== MTF1 (Metal regulatory transcription factor 1), Homo sapiens ==

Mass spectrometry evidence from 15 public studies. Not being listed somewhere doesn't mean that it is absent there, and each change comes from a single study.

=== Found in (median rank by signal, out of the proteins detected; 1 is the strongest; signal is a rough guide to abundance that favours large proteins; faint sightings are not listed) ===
  monocyte-derived macrophages; no. 2900 of 5800 (1 study)
  THP-1 macrophages; no. 4000 of 7100 (1 study)
  HEK293 cells; no. 4900 of 11000 (1 study)
  THP-1 macrophages (Homo sapiens with Vaccinia virus); no. 4400 of 7200 (1 study)
  HCT116 cells; no. 5900 of 11000 (1 study)
  MDA-MB-468 cells; no. 6200 of 11000 (1 study)
  COR-L24 cells; no. 5700 of 8500 (1 study)
  PANC-1 cells; no. 6000 of 8600 (1 study)
  SK-MEL-28 cells; no. 7500 of 11000 (1 study)
  1321N1 cells; no. 7500 of 11000 (1 study)

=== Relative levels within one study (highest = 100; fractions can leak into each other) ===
  HCC1569 cells 100, HCC70 cells 73, HCC1187 cells 70, BT-549 cells 70, down to SK-BR-3 cells 35
  COG-LL-356h cells 100, CCRF-SB cells 77, ALL-PO cells 67, A3 cells 65, down to 380 cells 29

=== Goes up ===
  human Calu-3 lung adenocarcinoma cells; ancestral SARS-CoV-2 (7 days) vs UV-inactivated ancestral virus: 1.4x (n=3)
  human HT-1080 fibrosarcoma cells; elesclomol with CuCl2 vs vehicle (DMSO): 1.3x (n=3)
  human K029A melanoma cells; chronic BRAF-inhibitor resistant vs parental, both DMSO-treated: 1.8x (n=3)

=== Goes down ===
  human HEK cells with inducible His-tagged SPG7; doxycycline-induced SPG7 E409Q vs uninduced (DMSO): 1.9x (n=5)
  human PANC-1 pancreatic cancer cells; PRLX-93936 (500 nM, 10 h) vs DMSO: 1.7x (n=3)

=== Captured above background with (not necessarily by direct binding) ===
  streptavidin pull-downs of biotinylated proteins from human Flp-In T-REx HEK293 cells; TurboID-TTC5 pull-down vs untagged cells, both DMSO: 2.4x (n=2)
  DNA-bait pull-downs from extracts of human acute leukemia cells; wild-type consensus motif bait vs mutated consensus motif bait: quantified only in consensus wild-type (n=4)

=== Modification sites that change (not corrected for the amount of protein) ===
  S305 phosphorylation (Q14872): human ML-1 cells; 10% serum (10 min) vs untreated: 4.5x higher (n=4)